## Homo sapiens Ran-binding protein 9 (RANBP9) (entries 1 to 246 of 493)

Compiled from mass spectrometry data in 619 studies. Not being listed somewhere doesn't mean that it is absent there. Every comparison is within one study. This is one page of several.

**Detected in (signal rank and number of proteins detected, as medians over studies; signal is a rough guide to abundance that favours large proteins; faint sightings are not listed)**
MD55A3 cells — #1700 of 7700 (1 study)
MelJuSo cells — #1600 of 6700 (1 study)
MDA-MB-415 cells — #1300 of 4000 (1 study)
KARPAS-45 cells — #1200 of 3400 (1 study)
H460 cells — #1700 of 6500 (1 study)
KG-1 cells — #1700 of 6000 (1 study)
MOLM-13 cells — #1500 of 4800 (4 studies, 980 to 2800)
LP-1 cells — #2000 of 8100 (1 study)
HBEC3-KT cells — #1500 of 4600 (1 study)
NCI-H660 cells — #2300 of 9500 (1 study)
COR-L24 cells — #2200 of 8500 (1 study)
SaOS-2 cells — #1700 of 5400 (2 studies, 1100 to 2400)
skin organoid epidermis — #2000 of 7100 (1 study)
OPM-2 cells — #2200 of 8100 (1 study)
THP-1 macrophages (Homo sapiens with Vaccinia virus) — #2100 of 7200 (1 study)
AC16 cells (Homo sapiens with Severe acute respiratory syndrome coronavirus 2) — #1600 of 4400 (1 study)
H441 cells — #2200 of 7700 (2 studies, 2000 to 2400)
MDA-MB-468 cells — #2000 of 6200 (4 studies, 1300 to 2300)
RS4;11 cells — #1900 of 5800 (1 study)
SCC13 cells — #1700 of 4400 (1 study)
LM3 cells — #1900 of 5300 (1 study)
naive pluripotent stem cells — #1700 of 4300 (1 study)
K562 cells — #2000 of 6100 (21 studies, middle half 1700 to 2400)
HK-2 cells — #1800 of 4600 (2 studies, 1500 to 2000)
HPB-ALL cells — #1500 of 3200 (1 study)
glioma stem cells — #2200 of 7000 (3 studies, 1800 to 4300)
WaGa cells (Homo sapiens with Merkel cell polyomavirus) — #1700 of 4200 (1 study)
KG-1a cells — #2100 of 6000 (1 study)
D283 Med cells — #2600 of 9600 (1 study)
bone marrow stromal stem cells — #1600 of 3700 (1 study)
neural stem cells — #2500 of 8400 (2 studies, 2000 to 2900)
intestine — #1400 of 2600 (1 study)
vertebra bone marrow — #2000 of 5400 (1 study)
TIG-3 cells — #2200 of 6700 (1 study)
SUP-T1 cells — #1500 of 3100 (1 study)
Flp-In 293 cells — #2400 of 7700 (1 study)
KBM-7 cells — #2400 of 7500 (1 study)
MM6 cells — #2100 of 5900 (1 study)
MFM223 and MDA-MB-231 cells — #2300 of 6900 (1 study)
MNT-1 cells — #2100 of 5800 (2 studies, 1700 to 2500)
Panc 10.05 cells — #2100 of 5500 (1 study)
THP-1 cells (Homo sapiens with Semliki Forest virus) — #2000 of 4900 (1 study)
ALL-SIL cells — #1600 of 3300 (1 study)
P12-ICHIKAWA cells — #1600 of 3300 (1 study)
glioblastoma stem cells — #1700 of 3400 (1 study)
LOUCY cells — #1700 of 3600 (1 study)
MOLT-4 cells — #2200 of 5600 (2 studies, 1400 to 2900)
vertebra — #2200 of 5700 (1 study)
HMC3 cells — #2600 of 8100 (2 studies, 2500 to 2700)
MOLT-16 cells — #1700 of 3400 (1 study)
stratum corneum — #1700 of 3500 (1 study)
SK-BR-3 cells — #2200 of 5600 (3 studies, 2100 to 2900)
PeTa cells — #1800 of 3700 (1 study)
CD8+ T cell clones — #1600 of 2800 (1 study)
NCI-H2030 cells — #2200 of 5600 (2 studies, 1200 to 3300)
Jurkat cells — #2400 of 6500 (14 studies, middle half 2100 to 3100)
OCI-AML2 cells — #2200 of 5200 (2 studies, 1800 to 2500)
SET-2 cells — #2300 of 5900 (1 study)
PEER cells — #1700 of 3400 (1 study)
lymphoma cell lines — #2900 of 9100 (1 study)
LS180 cells — #3200 of 11000 (1 study)
SKM-1 cells — #2400 of 6000 (1 study)
HEL92.1.7 cells — #2300 of 5800 (1 study)
HSB-2 cells — #1800 of 3300 (1 study)
organotypic epidermis — #2500 of 6700 (1 study)
trophectoderm-like cells — #2900 of 8600 (1 study)
T-REx-293 cells — #2600 of 7100 (2 studies, 1700 to 3500)
osteosarcoma cells — #2600 of 7100 (1 study)
NALM-6 cells — #2800 of 8100 (1 study)
1321N1 cells — #3200 of 11000 (1 study)
Mono-Mac-6 cells — #2400 of 6000 (1 study)
MEG-01 cells — #2700 of 7300 (2 studies, 2400 to 2900)
CCRF-CEM cells — #1900 of 3600 (1 study)
HCT116 cells — #2400 of 6000 (25 studies, middle half 2200 to 2900)
EOL-1 cells — #2400 of 5900 (1 study)
skull — #2300 of 5100 (1 study)
TT cells — #2900 of 8100 (1 study)
UM-UC-3 cells — #2300 of 5200 (1 study)
cortical organoids — #2500 of 6100 (1 study)
92-1 cells — #1700 of 2900 (1 study)
LS174T cells — #2500 of 6000 (1 study)
liver — #2600 of 6300 (2 studies, 280 to 4900)
QBI-293 cells — #2700 of 7000 (1 study)
bone marrow mesenchymal stem cells — #2700 of 7100 (1 study)
H1299 cells — #2800 of 7300 (3 studies, 2500 to 3400)
PL-21 cells — #2500 of 5700 (1 study)
UT-7 cells — #2500 of 5900 (1 study)
hippocampus — #2300 of 4700 (2 studies, 1900 to 2600)
EGI-1 cells — #2500 of 5800 (1 study)
MV4-11 cells — #2800 of 7000 (4 studies, 2200 to 3600)
KMS-34 cells — #2300 of 4700 (1 study)
pelvis bone marrow — #2500 of 5500 (1 study)
iPSC-derived macrophages — #2800 of 7200 (2 studies, 2500 to 3100)
SNU-C5 cells (Homo sapiens with Escherichia coli) — #3200 of 9100 (1 study)
OVCAR-8 cells — #2700 of 6300 (2 studies, 1900 to 3400)
SK-N-BE(2) cells (Homo sapiens with Human alphaherpesvirus 3) — #2500 of 5600 (1 study)
skeletal muscle fibers — #1900 of 3200 (1 study)
SK-MEL-239 cells — #2300 of 4700 (1 study)
breast cell lines — #1600 of 2300 (1 study)
AC16 cells — #2700 of 6500 (2 studies, 2100 to 3300)
melanoma cells — #2900 of 7400 (1 study)
giant cell tumor of bone cells — #2800 of 7000 (1 study)
JHOC-5 cells — #2800 of 6900 (2 studies, 2800 to 2900)
SNU-C5 cells — #3000 of 8000 (1 study)
NB4 cells — #2600 of 6000 (1 study)
OCI-AML5 cells — #2600 of 5900 (1 study)
HMEC-1 cells — #2000 of 3300 (1 study)
BJ-5ta cells — #2800 of 6400 (1 study)
dental pulp stem cells — #2300 of 4400 (1 study)
cholangiocytes — #3000 of 7500 (1 study)
SK-MEL-28 cells — #3600 of 11000 (1 study)
cultured breast cell line — #2900 of 6900 (1 study)
Hs 578T cells — #2600 of 5600 (2 studies, 1700 to 3500)
WM239A cells — #3000 of 7200 (1 study)
RC-K8 cells — #3100 of 7800 (1 study)
colon cancer cells — #2700 of 6100 (1 study)
BeWo b30 cells — #2000 of 3400 (1 study)
mesenchymal stem cells — #2900 of 6900 (2 studies, 2400 to 3400)
SCaBER cells — #2600 of 5400 (1 study)
skin — #2100 of 3600 (2 studies, 1900 to 2300)
Caco-2 cells — #2900 of 6800 (3 studies, 2600 to 4000)
prostate cancer organoids — #3000 of 7100 (1 study)
entorhinal cortex — #2500 of 4800 (1 study)
HEK293T cells — #2700 of 5800 (35 studies, middle half 2300 to 3200)
SU.86.86 cells — #3200 of 7900 (1 study)
dermal fibroblasts — #2700 of 5800 (6 studies, 1800 to 4000)
THP-1 cells — #2600 of 5500 (14 studies, middle half 2300 to 3000)
perirhinal cortex — #2500 of 4900 (1 study)
ML-2 cells — #2700 of 5800 (1 study)
KM12 cells — #3000 of 6700 (1 study)
T cells — #2600 of 5100 (3 studies, 2200 to 2700)
pelvis — #2700 of 5400 (1 study)
OECM-1 cells — #3000 of 6700 (1 study)
hTERT RPE-1 cells — #3200 of 7800 (2 studies, 2800 to 3600)
Ramos cells — #2900 of 6600 (3 studies, 2700 to 3500)
cerebral cortex — #2700 of 5600 (3 studies, 2500 to 3100)
MKL-1 cells (Homo sapiens with Merkel cell polyomavirus) — #2300 of 3900 (1 study)
EBC-1 cells — #3100 of 7100 (1 study)
JJN-3 cells — #3400 of 8400 (1 study)
DKFZ-BT66 cells — #2800 of 5700 (1 study)
U251 cells — #2700 of 5400 (3 studies, 2500 to 3300)
Ewing sarcoma cells — #3100 of 7300 (1 study)
osteoblasts — #3100 of 7100 (1 study)
CA1 region of hippocampus — #2700 of 5300 (1 study)
HPAC cells — #2900 of 6100 (1 study)
Ewing sarcoma xenograft tumors (Homo sapiens with Mus musculus) — #2800 of 5600 (1 study)
HL-60 cells — #2700 of 5300 (3 studies, 2500 to 2800)
glioblastoma — #3400 of 8300 (2 studies, 3100 to 3600)
MM.1S cells — #3000 of 6400 (6 studies, 2600 to 3100)
SNU-387 cells — #3000 of 6300 (2 studies, 2500 to 3400)
bone marrow mesenchymal stromal cells — #2800 of 5800 (1 study)
ABC-1 cells — #2200 of 3300 (1 study)
urothelial tumor cells — #2300 of 3700 (1 study)
cerebral organoids — #3100 of 6800 (5 studies, 2400 to 3300)
UPMM3 cells — #2100 of 3200 (1 study)
SIG-M5 cells — #2900 of 5800 (1 study)
CD8+ CAR-T cells — #3000 of 6400 (1 study)
RPMI-8226 cells — #3000 of 6200 (2 studies, 2400 to 3500)
SK-OV-3 cells — #2600 of 4800 (3 studies, 1900 to 2700)
CaOV3 cells — #2700 of 5000 (1 study)
temporal cortex — #2600 of 4800 (2 studies, 2500 to 2800)
SK-N-BE(2) cells — #3100 of 6600 (2 studies, 2700 to 3500)
iPSC-derived astrocytes (Homo sapiens with JC polyomavirus) — #3300 of 7600 (1 study)
bronchoalveolar lavage fluid — #2600 of 4600 (1 study)
HEK293 Flp-In cells — #3500 of 8400 (1 study)
LX-2 cells — #3300 of 7300 (2 studies, 3100 to 3400)
T-ALL cells — #3300 of 7500 (1 study)
A549-ACE2 cells (Homo sapiens with Severe acute respiratory syndrome coronavirus 2) — #2900 of 5700 (2 studies, 2800 to 3000)
articular chondrocytes — #3300 of 7200 (1 study)
esophagus — #2600 of 4700 (2 studies, 2300 to 3000)
SKOV3-IP1 cells — #3100 of 6300 (1 study)
PANC-1 cells — #3300 of 7200 (4 studies, 2700 to 3900)
SK-MEL-2 cells — #3100 of 6600 (1 study)
MDA-MB-231 cells — #2900 of 5800 (20 studies, middle half 2500 to 3300)
fibroblasts (Homo sapiens with Human betaherpesvirus 5) — #3200 of 6900 (1 study)
MDA-MB-231-LM2 cells — #2900 of 5600 (1 study)
LPS141 cells — #3200 of 6600 (1 study)
urothelial cells (Homo sapiens with BK polyomavirus) — #3400 of 7500 (1 study)
22Rv1 cells — #3000 of 5900 (4 studies, 2100 to 3900)
embryoid bodies — #3300 of 7200 (1 study)
meibomian gland carcinoma cells — #2400 of 3800 (1 study)
AML cells — #3000 of 6000 (3 studies, 2700 to 4200)
A549-ACE2 cells — #3000 of 5700 (2 studies, 2800 to 3100)
A2780 cells — #3400 of 7300 (3 studies, 3100 to 3500)
PLB-985 cells — #3000 of 5900 (1 study)
T47D cells — #2900 of 5600 (5 studies, 1900 to 3000)
HUVEC-CS cells — #3000 of 5900 (1 study)
KYSE-270 cells — #3600 of 8300 (1 study)
A1847 cells — #2600 of 4400 (1 study)
HT-29 cells — #3600 of 8300 (4 studies, 2000 to 4800)
RKO cells — #3300 of 7000 (5 studies, 2500 to 3900)
H9 embryonic stem cells — #2700 of 4600 (1 study)
neurons — #3000 of 5800 (1 study)
lentoid bodies — #3700 of 8700 (1 study)
U-87 MG cells — #3500 of 7900 (2 studies, 3300 to 3800)
SW1990 cells — #3300 of 7000 (1 study)
Flp-In T-REx 293 cells — #3600 of 8300 (1 study)
double-positive cells — #3000 of 5800 (1 study)
KURAMOCHI cells — #2800 of 5100 (1 study)
synovial fibroblasts — #3100 of 6000 (1 study)
HEK293 cells — #3300 of 7000 (34 studies, middle half 2200 to 3500)
mature monocyte-derived dendritic cells — #2500 of 3800 (1 study)
premotor cortex — #2400 of 3700 (1 study)
NCI-H929 cells — #3700 of 8500 (1 study)
soleus muscle — #3000 of 5800 (1 study)
Merkel cell carcinoma xenograft tumor (Homo sapiens with Mus musculus) — #4100 of 11000 (1 study)
HEK293T cells (Homo sapiens with Severe acute respiratory syndrome coronavirus 2) — #2900 of 5200 (1 study)
PC-3 cells — #3400 of 7200 (6 studies, 2000 to 4200)
DU145 cells — #3200 of 6200 (2 studies, 2700 to 3700)
MCF-7 cells — #3300 of 6700 (16 studies, middle half 2500 to 3900)
BEAS-2B cells — #2900 of 5200 (2 studies, 1800 to 4100)
Kasumi-1 cells — #3100 of 5900 (1 study)
BT40 cells — #2800 of 4600 (1 study)
urothelial cells — #3500 of 7500 (1 study)
prefrontal cortex — #3800 of 8500 (1 study)
Huh7 xenograft tumor (Homo sapiens with Mus musculus) — #2700 of 4400 (1 study)
OCI-Ly1 cells — #3600 of 7900 (1 study)
HLE-B3 cells — #2800 of 4600 (1 study)
NCI-H1975 cells — #3600 of 7900 (1 study)
SUM159PT cells — #3100 of 5600 (5 studies, 2700 to 4300)
OCI-AML3 cells — #3000 of 5200 (2 studies, 2600 to 3300)
BT-474 cells — #3100 of 5800 (4 studies, 2500 to 3900)
skin fibroblasts — #2900 of 4900 (4 studies, 2100 to 4600)
293T cells (Homo sapiens with Severe acute respiratory syndrome coronavirus 2) — #3600 of 7600 (1 study)
testis — #3100 of 5700 (1 study)
293T cells — #3600 of 7600 (1 study)
dentate gyrus — #2900 of 4900 (1 study)
HFFF-TERT fibroblasts (Homo sapiens with human cytomegalovirus) — #3100 of 5800 (1 study)
DLD-1 cells — #3400 of 6600 (5 studies, 1600 to 5100)
PSN1 cells — #3900 of 8900 (1 study)
keratinocytes — #2800 of 4600 (2 studies, 2700 to 2900)
induced neurons — #3600 of 7600 (3 studies, 3100 to 3700)
DKFZ-BT40 cells — #3100 of 5600 (1 study)
ES-2 cells — #2900 of 4800 (1 study)
telencephalic organoids — #3200 of 5900 (1 study)
A431 cells — #3700 of 8000 (2 studies, 3300 to 4100)
NB1 cells — #3800 of 8300 (2 studies, 3800 to 3900)
granulosa cells — #3000 of 5200 (2 studies, 2600 to 3500)
SK-MEL-147 cells — #3700 of 8000 (1 study)
BT-549 cells — #3500 of 7000 (3 studies, 2400 to 3900)
white matter — #3500 of 6900 (1 study)
HepG2 cells — #3500 of 7000 (16 studies, middle half 3000 to 4100)
Ishikawa cells — #3100 of 5400 (2 studies, 1500 to 4700)
ME-1 cells — #3200 of 5800 (1 study)
GAMG cells — #3600 of 7400 (1 study)
renal proximal tubular epithelial cells — #3700 of 7500 (1 study)